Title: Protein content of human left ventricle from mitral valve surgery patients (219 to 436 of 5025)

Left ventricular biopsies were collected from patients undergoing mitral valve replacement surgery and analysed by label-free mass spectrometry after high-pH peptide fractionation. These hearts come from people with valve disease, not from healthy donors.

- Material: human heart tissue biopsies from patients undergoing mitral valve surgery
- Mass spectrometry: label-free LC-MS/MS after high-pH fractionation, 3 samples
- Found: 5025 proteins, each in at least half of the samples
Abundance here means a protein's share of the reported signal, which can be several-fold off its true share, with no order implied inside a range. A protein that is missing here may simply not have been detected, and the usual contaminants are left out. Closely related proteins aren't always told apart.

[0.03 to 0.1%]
ABHD10 (Palmitoyl-protein thioesterase ABHD10, mitochondrial); ACADS (Short-chain specific acyl-CoA dehydrogenase, mitochondrial); ACADSB (Short/branched chain specific acyl-CoA dehydrogenase, mitochondrial); ACOT13 (Acyl-coenzyme A thioesterase 13); ACOT9 (Acyl-coenzyme A thioesterase 9, mitochondrial); ACSS1 (Acetyl-coenzyme A synthetase 2-like, mitochondrial); ACTA1 (Actin, alpha skeletal muscle); ACTG1 (Actin, cytoplasmic 2); ACTN4 (Alpha-actinin-4); ADH1B (All-trans-retinol dehydrogenase [NAD(+)] ADH1B); ADPRHL1 (Inactive ADP-ribosyltransferase ARH2); AGL (Glycogen debranching enzyme); AHSG (Alpha-2-HS-glycoprotein); AK2 (adenylate kinase 2); AK4 (Adenylate kinase 4, mitochondrial); ALDH5A1 (Succinate-semialdehyde dehydrogenase, mitochondrial).
ALDH6A1 (Methylmalonate-semialdehyde/malonate-semialdehyde dehydrogenase [acylating], mitochondrial); ALDH7A1 (Alpha-aminoadipic semialdehyde dehydrogenase); ALDH9A1 (4-trimethylaminobutyraldehyde dehydrogenase); ANXA1 (Annexin A1); ANXA11 (Annexin A11); APCS (Serum amyloid P-component); APOA4 (Apolipoprotein A-IV); APOOL (MICOS complex subunit MIC27); ASAH1 (Acid ceramidase); ATP5F1D (ATP synthase F(1) complex subunit delta, mitochondrial); ATP5J2-PTCD1 (ATP5J2-PTCD1 readthrough); ATP5ME (ATP synthase F(0) complex subunit e, mitochondrial); BDH1 (D-beta-hydroxybutyrate dehydrogenase, mitochondrial); BLVRB (Flavin reductase (NADPH)); C1QBP (Complement component 1 Q subcomponent-binding protein, mitochondrial); C4A (Complement C4-A).
CA1 (Carbonic anhydrase 1); CALD1 (Caldesmon); CALM1/CALM3/CALM2 (Calmodulin-1); CAMK2D (Calcium/calmodulin-dependent protein kinase type II subunit delta); CANX (Calnexin); CAST (calpastatin); CAT (Catalase); CAVIN2 (Caveolae-associated protein 2); CCT3 (T-complex protein 1 subunit gamma); CCT4 (T-complex protein 1 subunit delta); CCT8 (T-complex protein 1 subunit theta); CDH13 (Cadherin-13); CDH2 (Cadherin-2); CFH (Complement factor H); CFL2 (Cofilin-2); CHCHD3 (MICOS complex subunit MIC19).
CLIC4 (Chloride intracellular channel protein 4); CLTC (clathrin, heavy chain (Hc)); CNN1 (Calponin-1); COL6A1 (Collagen alpha-1(VI) chain); COL6A2 (Collagen alpha-2(VI) chain); COQ6 (Ubiquinone biosynthesis monooxygenase COQ6, mitochondrial); COQ8A (aarF domain containing kinase 3); COQ9 (Ubiquinone biosynthesis protein COQ9, mitochondrial); COX7C (Cytochrome c oxidase subunit 7C, mitochondrial); CP (Ceruloplasmin); CPT1B (Carnitine O-palmitoyltransferase 1, muscle isoform); CPT2 (Carnitine O-palmitoyltransferase 2, mitochondrial); CRAT (Carnitine O-acetyltransferase); CSTB (Cystatin-B); CTNNA1 (Catenin alpha-1); CTSB (Cathepsin B).
CYB5R3 (cytochrome b5 reductase 3); DBT (Lipoamide acyltransferase component of branched-chain alpha-keto acid dehydrogenase complex, mitochondrial); DCXR (L-xylulose reductase); DDT/DDTL (D-dopachrome decarboxylase); DNM1L (Dynamin-1-like protein); DPYSL3 (Dihydropyrimidinase-related protein 3); DSP (Desmoplakin); DSTN (Destrin); DYNC1H1 (Cytoplasmic dynein 1 heavy chain 1); DYSF (Dysferlin); ECI1 (Enoyl-CoA delta isomerase 1, mitochondrial); ECI2 (Enoyl-CoA delta isomerase 2); EHD2 (EH domain-containing protein 2); EHD4 (EH domain-containing protein 4); EIF5A (Eukaryotic translation initiation factor 5A-1); ESD (S-formylglutathione hydrolase).
EZR (Ezrin); FABP5 (Fatty acid-binding protein 5); FGA (fibrinogen alpha chain); FGB (Fibrinogen beta chain); FGG (Fibrinogen gamma chain); GBE1 (1,4-alpha-glucan-branching enzyme); GDI2 (Rab GDP dissociation inhibitor beta); GLO1 (Lactoylglutathione lyase); GLUD1/GLUD2 (Glutamate dehydrogenase 1, mitochondrial); GPT (Alanine aminotransferase 1); GRHPR (Glyoxylate reductase/hydroxypyruvate reductase); GSTK1 (Glutathione S-transferase kappa 1); GSTM2 (Glutathione S-transferase Mu 2); GSTM3 (Glutathione S-transferase Mu 3); GSTP1 (Glutathione S-transferase P); GYS1 (Glycogen [starch] synthase, muscle).
H1-0 (Histone H1.0); H2AC4/H2AC25/H2AC6 (Histone H2A type 1-B/E); H2BC18/H2BC15/H2BC4/… (Histone H2B type 2-F); H3-3A (Histone H3.3); HAGH (Hydroxyacylglutathione hydrolase, mitochondrial); HBD (hemoglobin, delta); HIBADH (3-hydroxyisobutyrate dehydrogenase, mitochondrial); HINT1 (Adenosine 5'-monophosphoramidase HINT1); HINT2 (Adenosine 5'-monophosphoramidase HINT2); HMGB1 (High mobility group protein B1); HNRNPA2B1 (Heterogeneous nuclear ribonucleoproteins A2/B1); HNRNPK (Heterogeneous nuclear ribonucleoprotein K); HPX (Hemopexin); HSD17B10 (3-hydroxyacyl-CoA dehydrogenase type-2); HSP90B1 (Endoplasmin); HSPA4 (Heat shock 70 kDa protein 4).
HSPG2 (Basement membrane-specific heparan sulfate proteoglycan core protein); IARS2 (Isoleucine--tRNA ligase, mitochondrial); IDH3B (Isocitrate dehydrogenase [NAD] subunit beta, mitochondrial); IDH3G (Isocitrate dehydrogenase [NAD] subunit gamma, mitochondrial); IGLL5 (Immunoglobulin lambda-like polypeptide 5); ITIH2 (Inter-alpha-trypsin inhibitor heavy chain H2); IVD (isovaleryl-CoA dehydrogenase); JUP (Junction plakoglobin); KGD4 (Alpha-ketoglutarate dehydrogenase component 4); LAMA2 (Laminin subunit alpha-2); LAMC1 (Laminin subunit gamma-1); LAP3 (Cytosol aminopeptidase); LDHD (Probable D-lactate dehydrogenase, mitochondrial); LETM1 (Mitochondrial proton/calcium exchanger protein); LONP1 (Lon protease homolog, mitochondrial); LUM (Lumican).
MAOA (Amine oxidase [flavin-containing] A); MAP4 (Microtubule-associated protein 4); MCCC1 (Methylcrotonoyl-CoA carboxylase subunit alpha, mitochondrial); MCCC2 (Methylcrotonoyl-CoA carboxylase beta chain, mitochondrial); MIF (Macrophage migration inhibitory factor); MLYCD (Malonyl-CoA decarboxylase, mitochondrial); MT-CO2 (Cytochrome c oxidase subunit 2); MTHFD1 (methylenetetrahydrofolate dehydrogenase (NADP+ dependent) 1, methenyltetrahydrofolate cyclohydrolase, formyltetrahydrofolate synthetase); MYH3 (Myosin-3); MYH9 (Myosin-9); MYL4 (Myosin light chain 4); MYL5 (Myosin light chain 5); MYOM3 (Myomesin-3); NDUFA10 (NADH dehydrogenase [ubiquinone] 1 alpha subcomplex subunit 10, mitochondrial); NDUFA12 (NADH dehydrogenase [ubiquinone] 1 alpha subcomplex subunit 12); NDUFA13 (NADH dehydrogenase [ubiquinone] 1 alpha subcomplex subunit 13).
NDUFA2 (NADH dehydrogenase [ubiquinone] 1 alpha subcomplex subunit 2); NDUFA4 (Cytochrome c oxidase subunit NDUFA4); NDUFA5 (NADH dehydrogenase [ubiquinone] 1 alpha subcomplex subunit 5); NDUFA6 (NADH dehydrogenase [ubiquinone] 1 alpha subcomplex subunit 6); NDUFA7 (NADH dehydrogenase [ubiquinone] 1 alpha subcomplex subunit 7); NDUFA8 (NADH dehydrogenase [ubiquinone] 1 alpha subcomplex subunit 8); NDUFA9 (NADH dehydrogenase [ubiquinone] 1 alpha subcomplex subunit 9, mitochondrial); NDUFAB1 (Acyl carrier protein, mitochondrial); NDUFB10 (NADH dehydrogenase [ubiquinone] 1 beta subcomplex subunit 10); NDUFB4 (NADH dehydrogenase [ubiquinone] 1 beta subcomplex subunit 4); NDUFB9 (NADH dehydrogenase [ubiquinone] 1 beta subcomplex subunit 9); NDUFS2 (NADH dehydrogenase [ubiquinone] iron-sulfur protein 2, mitochondrial); NDUFS5 (NADH dehydrogenase [ubiquinone] iron-sulfur protein 5); NDUFS6 (NADH dehydrogenase [ubiquinone] iron-sulfur protein 6, mitochondrial); NDUFS8 (NADH dehydrogenase [ubiquinone] iron-sulfur protein 8, mitochondrial); NDUFV2 (NADH dehydrogenase [ubiquinone] flavoprotein 2, mitochondrial).
NIBAN1 (Protein Niban 1); NME2 (Nucleoside diphosphate kinase B); NPEPPS (Puromycin-sensitive aminopeptidase); OBSCN (obscurin, cytoskeletal calmodulin and titin-interacting RhoGEF); ORM1 (Alpha-1-acid glycoprotein 1); PCCA (Propionyl-CoA carboxylase alpha chain, mitochondrial); PCCB (Propionyl-CoA carboxylase beta chain, mitochondrial); PCMT1 (Protein-L-isoaspartate(D-aspartate) O-methyltransferase); PDCD6IP (Programmed cell death 6-interacting protein); PDHX (Pyruvate dehydrogenase protein X component, mitochondrial); PDIA3 (Protein disulfide-isomerase A3); PDLIM1 (PDZ and LIM domain protein 1); PDLIM3 (PDZ and LIM domain 3); PFN1 (Profilin-1); PGAM1 (Phosphoglycerate mutase 1); PGM5 (Phosphoglucomutase-like protein 5).
PHPT1 (14 kDa phosphohistidine phosphatase); PITRM1 (Presequence protease, mitochondrial); PKP2 (Plakophilin-2); PLEC (Plectin); POSTN (Periostin); PPA2 (Inorganic pyrophosphatase 2, mitochondrial); PPIF (Peptidyl-prolyl cis-trans isomerase F, mitochondrial); PPP2R1A (Serine/threonine-protein phosphatase 2A 65 kDa regulatory subunit A alpha isoform); PRKACA (cAMP-dependent protein kinase catalytic subunit alpha); PRKAR1A (cAMP-dependent protein kinase type I-alpha regulatory subunit); PRKAR2A (cAMP-dependent protein kinase type II-alpha regulatory subunit); PSMA1 (Proteasome subunit alpha type-1); PTGES2 (Prostaglandin E synthase 2); QDPR (Dihydropteridine reductase); REEP5 (Receptor expression-enhancing protein 5); RNH1 (Ribonuclease inhibitor).
RPS27A/UBA52/UBB/… (Ubiquitin-ribosomal protein eS31 fusion protein); S100A6 (Protein S100-A6); SAMM50 (Sorting and assembly machinery component 50 homolog); SERPINB6 (serpin peptidase inhibitor, clade B (ovalbumin), member 6); SERPINC1 (Antithrombin-III); SLC25A11 (Mitochondrial 2-oxoglutarate/malate carrier protein); SLC25A12 (Electrogenic aspartate/glutamate antiporter SLC25A12, mitochondrial); SLMAP (Sarcolemmal membrane-associated protein); SORBS1 (Sorbin and SH3 domain-containing protein 1); SORBS2 (Sorbin and SH3 domain-containing protein 2); ST13 (Hsc70-interacting protein); STIP1 (Stress-induced-phosphoprotein 1); TAGLN2 (Transgelin-2); TCP1 (T-complex protein 1 subunit alpha); TMOD1 (Tropomodulin-1); TMSB4X (Thymosin beta-4).
TNS1 (Tensin-1); TST (Thiosulfate sulfurtransferase); UBA1 (Ubiquitin-like modifier-activating enzyme 1); UNC45B (Protein unc-45 homolog B); UQCRH/UQCRHL (Cytochrome b-c1 complex subunit 6, mitochondrial); UQCRQ (Cytochrome b-c1 complex subunit 8); VDAC3 (Non-selective voltage-gated ion channel VDAC3); VPS11 (vacuolar protein sorting 11 homolog (S. cerevisiae)); WARS1 (Tryptophan--tRNA ligase, cytoplasmic); XIRP1 (Xin actin-binding repeat-containing protein 1).